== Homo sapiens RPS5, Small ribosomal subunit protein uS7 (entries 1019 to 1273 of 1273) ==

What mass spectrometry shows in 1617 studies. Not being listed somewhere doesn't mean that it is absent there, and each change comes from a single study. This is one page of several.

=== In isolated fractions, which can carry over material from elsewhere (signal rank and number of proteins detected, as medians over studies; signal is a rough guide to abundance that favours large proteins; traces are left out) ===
HIPEC cells, extracellular vesicles (Homo sapiens with Human betaherpesvirus 5) — #340 of 2300 (1 study)
HEK293T cells, culture medium — #290 of 1600 (1 study)
adipocytes, extracellular vesicles — #230 of 920 (1 study)
SK-OV-3 cells, extracellular vesicles — #260 of 1200 (1 study)
HEK293 cells, culture medium — #390 of 2500 (1 study)
iPSC-derived cortical neurons, insoluble fraction — #440 of 3200 (1 study)
SiHa cells, cytoplasm — #360 of 2200 (1 study)
MDA-MB-231 cells, extracellular vesicles — #350 of 2000 (2 studies, 250 to 460)
MOLM-14 cells, extracellular vesicles — #420 of 2800 (1 study)
fibroblasts, organelles — #650 of 6700 (1 study)
K562 cells, NP-40-soluble fraction — #590 of 5400 (1 study)
KE-37 cells, centrosomes — #440 of 3000 (1 study)
lung, soluble fraction — #380 of 2300 (1 study)
fibroblasts, organelles (Homo sapiens with Murine respirovirus) — #660 of 6700 (1 study)
HIPEC cells, extracellular vesicles — #390 of 2200 (1 study)
BEAS-2B cells, nucleus — #500 of 3600 (1 study)
lung, insoluble fraction — #310 of 1400 (1 study)
Jurkat cells, nucleus — #360 of 1900 (1 study)
LAPC-4 cells, extracellular vesicles — #630 of 5600 (1 study)
glioblastoma cells, mitochondria-associated membranes — #730 of 7500 (1 study)
EBV B lymphoblastoid cells, cell surface — #440 of 2700 (1 study)
regulatory T cells, extracellular vesicles — #250 of 840 (1 study)
breast cancer bone metastatic cells, Dact1 condensates — #280 of 1100 (1 study)
pancreatic ductal adenocarcinoma cells, secretome — #480 of 3100 (1 study)
HEK293T cells, mitochondria — #470 of 2900 (1 study)
HT-1197 cells, amyloid fraction — #340 of 1500 (1 study)
ascites, extracellular vesicles — #340 of 1500 (1 study)
HepG2 cells, culture medium — #300 of 1100 (1 study)
HCT116 cells, mitochondria — #470 of 2700 (1 study)
ARH-77 cells, cell surface — #450 of 2500 (1 study)
brain microvascular endothelial cells, extracellular vesicles — #360 of 1500 (3 studies, 140 to 440)
substantia nigra pars compacta, neuromelanin granules — #320 of 1200 (1 study)
L363 cells, cell surface — #500 of 3000 (1 study)
HD-MB03 cells, nucleus — #430 of 2200 (1 study)
LoVo cells, extracellular vesicles — #410 of 2000 (1 study)
pancreatic cancer cell lines, nucleus — #490 of 2800 (1 study)
trophectoderm stem cells, nanovesicles — #420 of 2100 (1 study)
NCI-H358 tumoroids, extracellular matrix extract — #470 of 2500 (1 study)
myeloma plasma cells, cell surface — #420 of 2000 (1 study)
LNCaP cells, extracellular vesicles — #590 of 3800 (1 study)
PLB-985 cells, extracellular vesicles (Homo sapiens with Aspergillus fumigatus) — #370 of 1500 (1 study)
RS4;11 cells, cell surface — #500 of 2600 (1 study)
RPMI 8226 cells, cell surface — #570 of 3400 (1 study)
AC16 cells, extracellular vesicles — #440 of 2000 (1 study)
PLB-985 cells, extracellular vesicles — #380 of 1500 (1 study)
MDA-MB-231 cells, sheddome supernatant — #460 of 2100 (1 study)
brain, extracellular matrix — #350 of 1200 (1 study)
Kelly cells, plasma membrane — #590 of 3400 (1 study)
fibroblasts, mitochondria-enriched membranes — #570 of 3100 (1 study)
OMM2.5 cells, extracellular vesicles — #420 of 1600 (1 study)
BJ fibroblasts, protein aggregates — #400 of 1500 (1 study)
MHCCLM3 cells, extracellular vesicles — #400 of 1500 (1 study)
skin, amyloid fibril extract — #460 of 1900 (1 study)
REH cells, cell surface — #510 of 2300 (1 study)
HT-29 cells, extracellular vesicles — #520 of 2300 (1 study)
substantia nigra, neuromelanin granules — #460 of 1800 (1 study)
HEK293 cells, mitochondria — #640 of 3400 (5 studies, 300 to 990)
retina, RIPA buffer extract — #740 of 4600 (1 study)
hippocampus, lysis buffer extract — #720 of 4300 (1 study)
AGS cells, extracellular vesicles (Homo sapiens with Helicobacter pylori) — #440 of 1600 (1 study)
MIHA cells, extracellular vesicles — #480 of 1800 (1 study)
MCF10A cells, extracellular vesicles — #520 of 2100 (1 study)
brain microvascular endothelial cells, culture medium — #480 of 1700 (1 study)
HCT116 cells, extracellular vesicles — #510 of 1800 (1 study)
KM12L4a cells, culture medium — #620 of 2700 (1 study)
HAP1 cells, mitochondria — #620 of 2700 (1 study)
U2OS cells, mitochondrial membranes — #710 of 3600 (1 study)
SH-SY5Y cells, cell surface — #570 of 2300 (1 study)
engineered vascular tissue, ECM-enriched extract (guanidine) — #1100 of 7800 (1 study)
THP-1 cells, culture medium — #540 of 2000 (1 study)
liver, RIPA-soluble fraction — #590 of 2200 (1 study)
fetal cortex cerebroids, insoluble extracellular matrix fraction — #630 of 2500 (1 study)
PC-3 cells, membranes — #860 of 4600 (1 study)
glioblastoma cells, culture medium — #630 of 2400 (1 study)
RPE1 cells, DNA-protein cross-links — #610 of 2200 (1 study)
HCT116 cells, culture medium — #640 of 2400 (1 study)
ASC52telo cells, extracellular vesicles — #810 of 3700 (1 study)
K562 cells, mitochondria insoluble fraction — #690 of 2700 (1 study)
fibroblasts, nucleus (Homo sapiens with Murine respirovirus) — #1100 of 6600 (1 study)
Man-13 embryonic stem cells, culture medium — #650 of 2300 (1 study)
MIA PaCa-2 cells, culture medium — #690 of 2500 (1 study)
fetal cortex cerebroids, cellular CHAPS-soluble fraction — #720 of 2700 (1 study)
fibroblasts, nucleus — #1100 of 6600 (1 study)
pancreatic cancer cell lines, culture medium — #980 of 4100 (1 study)
Huh7 cells, nucleus — #1000 of 4200 (1 study)
Huh7 cells, cytoplasm — #1200 of 5700 (1 study)
hippocampus, RIPA buffer extract — #1000 of 4200 (1 study)
SH-SY5Y cells, mitochondria — #860 of 3000 (1 study)
MDA-MB-231 cells, culture medium — #860 of 3000 (1 study)
neuroblastoma xenograft, plasma membrane — #1100 of 4400 (1 study)
lung cancer cell lines, culture medium — #1000 of 4100 (1 study)
HEK293 cells, chromatin — #1100 of 4500 (1 study)
nasal epithelial cells, mucus — #1000 of 4000 (1 study)
bronchial epithelial cells, mucus — #1000 of 4000 (1 study)
PC-3 cells, extracellular vesicles — #1000 of 3600 (1 study)
cancer-associated fibroblasts, culture medium — #1100 of 4100 (1 study)
colorectal cancer cell lines, culture medium — #1100 of 4100 (1 study)
IMR-90 cells, soluble fraction — #1600 of 7100 (1 study)
HBEC34-KT cells, culture medium — #1400 of 5000 (1 study)
HEK293T cells, microsomes — #1700 of 6400 (1 study)

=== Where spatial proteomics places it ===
ribosome — U2OS cells, SGBS adipocytes, THP-1 cells, CFBE41o- cells

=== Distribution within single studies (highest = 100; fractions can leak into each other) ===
haematopoietic and lymphoid cancer cell lines 100, stomach cancer cell lines 71, thyroid cancer cells 68, large intestine cancer cell lines 68, down to endometrium cancer cell lines 40
induced pluripotent stem cells 100, neural progenitor cells 44, cortical neurons 27
REH cells cell surface 100, EBV B lymphoblastoid cells cell surface 99, RS4;11 cells cell surface 86, KOPN-8 cells cell surface 40, down to SEM cells cell surface 17
OCI-AML5 cells 100, UT-7 cells 94, MOLM-13 cells 86, Mono-Mac-6 cells 82, down to ME-1 cells 37
KYSE-270 cells 100, SU.86.86 cells 97, TT cells 43, COR-L24 cells 39
PL45 cells 100, MIA PaCa-2 cells 79, Hs 766T cells 60, AsPC-1 cells 45
fractions of trophectoderm stem cells: whole 100, nanovesicles 81, extracellular vesicles 37
PANC-1 cells 100, AsPC-1 cells 78, MIA PaCa-2 cells 76, SW1990 cells 63, down to HPAC cells 34
pancreatic stellate cells 100, PANC-1 cells 54, PANC-1 and stellate cell co-culture 50
fractions of HEK293T cells: microsomes 100, whole 56, SEC61b-positive ER membrane vesicles 30

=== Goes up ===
human A375 melanoma cells; CR-1-31-B (10 nM, 36 h) vs DMSO: 1.5x (n=4)
BRAF-inhibitor-resistant human A375R melanoma cells selected with PLX4032; CR-1-31-B (10 nM, 36 h) vs DMSO: 1.5x (n=4)
primary B cells isolated from human peripheral blood and cultured; EBV infection (2 days) vs uninfected: 1.4x (n=3)
primary B cells isolated from human peripheral blood and cultured; EBV infection (4 days) vs uninfected: 1.6x (n=3)
primary B cells isolated from human peripheral blood and cultured; EBV infection (7 days) vs uninfected: 1.6x (n=3)
primary B cells isolated from human peripheral blood and cultured; EBV infection (14 days) vs uninfected: 1.5x (n=3)
primary B cells isolated from human peripheral blood and cultured; EBV infection (28 days) vs uninfected: 1.4x (n=3)
chromatin fraction of human BLaER1 cells; 24 h after induction vs uninduced, both DMSO vehicle: 1.6x (n=3)
concentrated conditioned medium of human bone marrow-derived multipotent stromal cells cultured in serum-free medium; CHIR99021 vs untreated: 1.5x (n=4)
surgically resected breast tissue from patients with triple-negative breast cancer; triple-negative breast tumor vs matched adjacent non-tumor tissue: 2.1x (n=9)
extracellular vesicles isolated from the interstitium of human colon tissue; colon tumour vs non-tumour mucosa: 2.8x (n=10)
colon tissue from colorectal cancer patients; colorectal cancer tumor vs adjacent normal tissue: 1.5x (n=45)
human HCT116 colorectal cancer cells; CSC-enriched spheroids in serum-free 3D culture vs adherent parental cells in serum-containing medium: 1.6x (n=3)
human HEK293T cells; MG132 vs DMSO in cysteine-free medium: 1.9x (n=4)
human Huh7 hepatoma cells; MERS-CoV infection (24 h) vs mock: 1.6x (n=3)
small extracellular vesicles from the supernatant of human iPSC-derived astrocytes; JC polyomavirus infection (day 14) vs mock infection: 1.8x (n=4)
small extracellular vesicles from the supernatant of human iPSC-derived astrocytes; JC polyomavirus infection (day 21) vs mock infection: 1.8x (n=4)
small extracellular vesicles from the supernatant of human iPSC-derived astrocytes; JC polyomavirus infection (day 28) vs mock infection: 1.9x (n=4)
lysosomes isolated by Lyso-IP from human K562 CRISPRi cells (total lysosomal extract); MYLIP knockdown vs non-targeting control: 1.3x (n=3)
formalin-fixed paraffin-embedded kidney explant tissue from humans; diabetic kidney disease vs non-diseased kidney: 1.5x (n=5)
fresh-frozen tumour tissue from patients with liver or bile duct cancers; hepatocellular carcinoma vs intrahepatic cholangiocarcinoma on normal liver: 2.3x (n=6)
human LM3 hepatocellular carcinoma cells; MALAT1 knockdown vs negative control: 1.7x (n=3)
surgically resected lung tissue from lung adenocarcinoma patients; lung adenocarcinoma vs matched adjacent normal lung: 1.9x (n=22)
human NCI-H510 small cell lung cancer cells with doxycycline-inducible ONECUT2; ONECUT2 induction with doxycycline vs uninduced: 1.6x (n=4)
human induced pluripotent stem cell-derived retinal pigment epithelium monolayers; 12 h after enzymatic dissociation vs undissociated monolayer: 1.4x (n=3)
human induced pluripotent stem cell-derived retinal pigment epithelium monolayers; 48 h after enzymatic dissociation vs undissociated monolayer: 1.6x (n=3)
human thymus tissue; type B3 thymoma vs type A thymoma: 2.2x (n=5)

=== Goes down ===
human A549 lung carcinoma cells (lysate); actinomycin D + nutlin-3a vs untreated: 6.6x (n=3)
extracellular vesicles isolated from human amniotic fluid; term vs second trimester gestation: 1.7x (n=6)
sorted CD14++CD16- classical blood monocytes of adults; ARDS vs healthy control: 2.7x (n=4)
brain organoids derived from human induced pluripotent stem cells; prototypic OROV BeAn infection vs mock: 1.6x (n=3)
chronically stimulated human primary CD8+ T cells expanded in culture; TWS119 (7 µmol/L) vs DMSO: 4.7x (n=3)
human cerebral organoids derived from stem cells; day 25 vs day 0 of differentiation: 1.4x (n=4)
human cerebral organoids derived from stem cells; day 43 vs day 0 of differentiation: 1.4x (n=4)
human cerebral organoids derived from stem cells; day 70 vs day 0 of differentiation: 1.4x (n=4)
human cerebral organoids derived from stem cells; day 120 vs day 0 of differentiation: 1.5x (n=4)
conditioned basal media from primary human coronary artery smooth muscle cells; L37AY40A mutant anastellin (30 µM, 24 h) vs untreated: 6.1x (n=3)
cortical neurons differentiated from human induced pluripotent stem cells vs neural progenitor cells differentiated from human induced pluripotent stem cells; neurons vs neural progenitor cells: 1.6x (n=6)
10-week cortical organoids differentiated from human induced pluripotent stem cells vs human induced pluripotent stem cells (UCLiOO017-A-1 line); cortical organoids (IDMA medium) vs undifferentiated iPSCs: 2x (n=3)
10-week cortical organoids differentiated from human induced pluripotent stem cells vs human induced pluripotent stem cells (UCLiOO017-A-1 line); cortical organoids (BrainPhys medium) vs undifferentiated iPSCs: 1.9x (n=3)
cultured human cells; FBL knockdown vs scrambled control, 96 h: 1.4x (n=3)
cultured human cells; STM METTL3 inhibitor vs DMSO: 1.3x (n=4)
human neural stem cells differentiated in culture for 14 days vs human neural stem cells in culture; 14 days of differentiation (PBS) vs undifferentiated: 1.6x (n=3)
human neocortex-derived neuroepithelial stem cell cultures; 60 days of differentiation vs undifferentiated stem cells: 2.1x (n=3)
human neocortex-derived neuroepithelial stem cell cultures; 90 days of differentiation vs undifferentiated stem cells: 2.2x (n=3)
human neocortex-derived neuroepithelial stem cell cultures; 120 days of differentiation vs undifferentiated stem cells: 1.9x (n=2)
embryoid bodies differentiated from human H9 embryonic stem cells vs human H9 embryonic stem cells; embryoid body differentiation vs undifferentiated stem cells: 1.3x (n=3)
microdissected parenchymal regions of pancreas from pancreatic ductal adenocarcinoma patients; neoplastic parenchyma vs histologically healthy acinar parenchyma: 2.1x (n=9)
frontal cortex tissue homogenates from human donors; Alzheimer's disease (Braak 4-6) vs non-demented controls (Braak 0-3): 1.5x (n=30)
crude chromatin fraction of human HEK293 cells; heat shock vs control: 1.7x (n=3)
human induced pluripotent stem cells undergoing hepatogenic differentiation; day 12 of hepatogenic differentiation vs day 0 undifferentiated: 2x (n=4)
human induced pluripotent stem cells undergoing hepatogenic differentiation; day 12 of HC3X differentiation vs day 0 undifferentiated: 2.1x (n=4)
human induced pluripotent stem cells undergoing hepatogenic differentiation; day 20 of HC3X differentiation vs day 0 undifferentiated: 2.3x (n=4)
human HMC3 microglial cells; Torin2 (24 h) vs DMSO: 1.6x (n=3)
polysomes isolated from human Huh7 cells; poliovirus (3 h) vs mock: 2.3x (n=3)
polysomes isolated from human Huh7 cells; poliovirus (4 h) vs mock: 3x (n=3)
human imBMEP-A immortalized bone marrow erythroid progenitor cells; day 7 vs day 0 of differentiation: 1.9x (n=8)
human hiPSC-derived Ngn2-induced neurons vs human hiPSCs; Ngn2-induced neurons (18 days) vs hiPSCs: 2.9x (n=2)
human iPSC-derived NGN2-induced glutamatergic neurons; differentiation time point 10 vs time point 1: 2.2x (n=2)
H9 human embryonic stem cells differentiating into induced neurons by NGN2 induction; day 2 vs day 0 of neuronal differentiation: 1.6x (n=2)
H9 human embryonic stem cells differentiating into induced neurons by NGN2 induction; day 4 vs day 0 of neuronal differentiation: 2x (n=2)
H9 human embryonic stem cells differentiating into induced neurons by NGN2 induction; day 6 vs day 0 of neuronal differentiation: 2x (n=2)
H9 human embryonic stem cells differentiating into induced neurons by NGN2 induction; day 8 vs day 0 of neuronal differentiation: 1.9x (n=2); this study has 3 more such comparisons
human iPSC-derived NGN2-induced glial-free excitatory neurons (igNeurons) differentiated from iPSCs; 9 days of differentiation vs undifferentiated iPSCs: 3x (n=3)
human iPSC-derived NGN2-induced glial-free excitatory neurons (igNeurons) differentiated from iPSCs; day 40 neurons vs undifferentiated iPSCs: 5.1x (n=3)
human iPSC-derived cells carrying doxycycline-inducible NGN2, cultured feeder-free; day 7 of neuronal induction vs undifferentiated iPSCs: 2x (n=3)
human iPSC-derived cells carrying doxycycline-inducible NGN2, cultured feeder-free; day 14 of neuronal induction vs undifferentiated iPSCs: 2.1x (n=3)
human iPSC-derived cardiomyocytes; day 60 vs day 5 of maturation, wild type: 1.8x (n=3)
human induced pluripotent stem cells differentiated into keratinocytes in culture; day 17 of differentiation vs day 0: 1.9x (n=5)
human KOLF2.1J iPSCs differentiated into neurons in culture; day 7 of neuronal differentiation vs undifferentiated iPSCs: 2.1x (n=5)
human KOLF2.1J iPSCs differentiated into neurons in culture; day 10 of neuronal differentiation vs undifferentiated iPSCs: 2.4x (n=5)
human KOLF2.1J iPSCs differentiated into neurons in culture; day 14 of neuronal differentiation vs undifferentiated iPSCs: 2.5x (n=5)
human KOLF2.1J iPSCs differentiated into neurons in culture; day 21 of neuronal differentiation vs undifferentiated iPSCs: 2.4x (n=5)
human KOLF2.1J iPSCs differentiated into neurons in culture; day 28 of neuronal differentiation vs undifferentiated iPSCs: 2.9x (n=5)
human NGN3-inducible iPSC-derived neurons (NGN3m line) differentiated in culture; day 5 vs day 0 of doxycycline-induced NGN3 differentiation: 2x (n=3)
human NGN3-inducible iPSC-derived neurons (NGN3m line) differentiated in culture; day 5 vs day 3 of doxycycline-induced NGN3 differentiation: 1.5x (n=3)
human Ff-I01 iPSCs differentiated into hepatocyte-like cells in 2D culture; day 13 of differentiation vs day 0 iPSCs: 1.5x (n=3)
human Ff-I01 iPSCs differentiated into hepatocyte-like cells in 2D culture; day 17 of differentiation vs day 0 iPSCs: 2.2x (n=2)
human Ff-I01 iPSCs differentiated into hepatocyte-like cells in 2D culture; day 21 of differentiation vs day 0 iPSCs: 1.6x (n=3)
human jejunal enteroids derived from adult stem cells; apical-out suspension culture vs Matrigel culture, both in differentiation medium for 6 days: 1.6x (n=4)
human JeKo-1 mantle cell lymphoma cells with CRISPR activation; RNF19B activation vs non-targeting control, both after CTL019 CAR-T cells: 1.8x (n=3)
human LUHMES cells differentiated towards neurons in culture; day 15 of differentiation vs day 0, wild type: 2.4x (n=3)
airway cells laser-microdissected from human lung tissue sections; fibrotic honeycomb airways vs non-fibrotic control airways: 1.7x (n=6)
human MCF-7 breast cancer cells FACS-sorted from 3D spheroids; co-culture with neural progenitor cells vs spheroids alone: 1.5x (n=4)
human MDA-MB-231 breast cancer cells; palbociclib (7 days) vs DMSO, in serum-containing medium: 1.7x (n=2)
human MDA-MB-231 breast cancer cells; palbociclib (7 days) vs DMSO, serum-free medium for the last 24 h: 1.4x (n=3)
immortalized human skeletal muscle cells (7304.1 line) in differentiation medium vs immortalized human skeletal muscle cells (7304.1 line) in proliferation medium; differentiation medium vs proliferation medium: 2.1x (n=3)
neural progenitor cells differentiated from human induced pluripotent stem cells vs human induced pluripotent stem cells; neural progenitor cells vs pluripotent stem cells: 2.3x (n=6)
iPSC-derived neural stem cells from human donors; 3D neurosphere culture vs 2D monolayer culture: 1.4x (n=5)
3D neural stem cell spheroids derived from human SBAD2 iPSCs by neural induction vs human SBAD2 induced pluripotent stem cells; day 21 neural stem cells vs day 0 iPSCs: 2.6x (n=5)
formalin-fixed paraffin-embedded pancreas tissue from people; pancreatic ductal adenocarcinoma vs normal: 2.9x (n=9)
human PaTu-8902 pancreatic cancer cells; 5 uM brequinar (24 h) vs DMSO: 1.3x (n=3)
human PaTu-8902 pancreatic cancer cells; 500 nM brequinar (7 days) vs DMSO: 1.7x (n=3)
human PaTu-8902 pancreatic cancer cells; 5 uM brequinar (7 days) vs DMSO: 2.3x (n=3)
human PaTu-8988T pancreatic cancer cells; 5 uM brequinar (24 h) vs DMSO: 1.5x (n=3)
human prostate cancer cell line clones edited with CRISPR-Cas9; METTL1 knockout vs control: 2.6x (n=8)
human ReNcell neural stem cells differentiated into neurons; day 8 vs day 0 of neuronal induction, 2D culture: 1.7x (n=2)
human ReNcell neural stem cells differentiated into neurons; day 18 vs day 0 of neuronal induction, 2D culture: 1.5x (n=2)
human pluripotent stem cells differentiating into cerebral organoids; 8 days vs 0 min of differentiation: 1.3x (n=4)
patient-derived SU-DIPGXIII diffuse midline glioma cells; FB23-2 (8 µM, 24 h) vs DMSO: 1.5x (n=3)
human SW1222 colorectal cancer cells; hypoxia vs normoxia, both at pH 7.4: 1.6x (n=3)
human SW620 colorectal cancer cells; oxaliplatin vs untreated, both with scramble siRNA: 3.9x (n=3)
human SW620 colorectal cancer cells; oxaliplatin vs untreated, both with OGT knockdown: 3.5x (n=3)
human U1 promonocytic cells latently infected with HIV-1; DON vs untreated: 1.3x (n=3)
human U937 promonocytic cells; DON vs untreated: 1.4x (n=3)
human U937 promonocytic cells; DON plus prostratin vs untreated: 1.5x (n=3)
tissue-engineered human veins; reconditioning with whole blood vs decellularized: 1.4x (n=15)

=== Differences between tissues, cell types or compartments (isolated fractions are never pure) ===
Homo sapiens A549 cells; late vs early endosomes, infected without amphotericin B: 2.6x lower (n=3)
Homo sapiens ascites; EV-rich SEC fraction vs bulk protein SEC fraction: 8.4x higher (n=12)
extracellular vesicles isolated by density gradient from postmortem brain tissue of individuals with Alzheimer's disease; density fraction 8 vs fraction 1: 2.8x higher (n=5)
small extracellular vesicles from human cardiac progenitor cell cultures, SEC-separated; P3 vs P2 subpopulation: 2x higher (n=4)
Homo sapiens CD4+ T cells; nucleus vs cytosol, resting cells: 2.7x lower (n=3)
Homo sapiens CD4+ T cells; membrane/organelle fraction vs cytosol, resting cells: 2.9x lower (n=3)
Homo sapiens cultured cells; nucleus vs cytoplasm in mock-infected cells: 2.7x higher (n=4)
Homo sapiens; cultured fibroblasts vs cultured keratinocytes: 2.2x higher (n=5)
conditioned medium of human DiFi colorectal cancer cells; supermeres vs extracellular vesicle pellet, 2D culture: 3.8x lower (n=3)
conditioned medium of human DiFi colorectal cancer cells; supermeres vs extracellular vesicle pellet, 3D culture: 3.7x lower (n=3)
Homo sapiens HEK293F cells; nuclear fraction vs cytoplasmic fraction: 1.8x lower (n=4)
human HEK293T cells expressing cleavable epitope-tagged REEP5; microsomes vs cell lysate: 1.8x higher (n=3)
human HEK293T cells expressing cleavable epitope-tagged SEC61b; microsomes vs cell lysate: 1.7x higher (n=3)
Homo sapiens; hepatic stellate cells vs hepatocytes: 2x higher (n=3)
Homo sapiens iPSC-derived cortical neurons; neurites vs somata, wild-type ZNF804A: 2.1x lower (n=5)
Homo sapiens; low-density vs normal-density neutrophils, both from G-CSF-treated donors: 7.8x higher (n=6)
Homo sapiens; low-density vs normal-density neutrophils, both after surgery: 4.9x higher (n=4)
Homo sapiens; islets vs exocrine tissue, non-pregnant: 2.2x lower (n=6)
Homo sapiens; stroma vs tumor epithelium: 1.8x lower (n=15)
Homo sapiens; RKO cells vs iPSCs: 1.5x lower (n=3)
formalin-fixed paraffin-embedded mid-gestation human fetal brain tissue (14-16 gestational weeks); spinal cord vs cerebral cortex: 2.4x lower (n=6)
human SW480 colorectal cancer cells; small extracellular vesicles vs cell lysate: 37x lower (n=3)
human SW480 colorectal cancer cells; large extracellular vesicles vs cell lysate: 6.1x lower (n=3)
human SW480 colorectal cancer cells; small membrane-bound remnants vs cell lysate: 2.2x lower (n=3)
human SW620 colorectal cancer cells; small extracellular vesicles vs cell lysate: 61x lower (n=3)
human SW620 colorectal cancer cells; large extracellular vesicles vs cell lysate: 8.4x lower (n=3)
Homo sapiens; fibroblast-like synoviocytes vs mesenchymal stromal cells: 1.9x lower (n=5)
Homo sapiens trophectoderm stem cells; extracellular vesicles vs whole cell lysate: 2.4x lower (n=6)

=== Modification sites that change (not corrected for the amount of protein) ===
S142 phosphorylation (P46782): human NCI-H358 lung cancer cells; MRTX1257 (24 h) vs DMSO: 2.3x lower (n=4)
S142 phosphorylation (P46782): human MIA PaCa-2 pancreatic cancer cells; MRTX1257 (24 h) vs DMSO: 1.5x lower (n=4)
S142 phosphorylation (P46782): human PANC-1 pancreatic carcinoma cells; vvDD-IL2 vaccinia virus infection vs mock: 2.3x lower (n=4)
S142 phosphorylation (P46782): human pancreatic ductal adenocarcinoma cells; copanlisib plus subasumstat (24 h) vs vehicle control (24 h): 1.6x lower (n=3)
S142 phosphorylation (P46782): human RPE-1 retinal pigment epithelial cells; DYRK1A(WT)-SFB overexpression vs parental: 1.5x lower (n=4)
S142 phosphorylation (P46782): human RPE-1 retinal pigment epithelial cells; kinase-dead DYRK1A(K188R)-SFB vs wild-type DYRK1A-SFB overexpression: 1.5x higher (n=4)
S52 phosphorylation (P46782): human HaCaT cells; 10% serum (10 min) vs untreated: 3x higher (n=4)
S52 phosphorylation (P46782): human PANC-1 pancreatic carcinoma cells; vvDD-IL2 vaccinia virus infection vs mock: 1.3x lower (n=4)
T14 phosphorylation (P46782): human retinal pigment epithelial cells; USP7 inhibitor (4 h) vs untreated: 2.4x higher (n=2)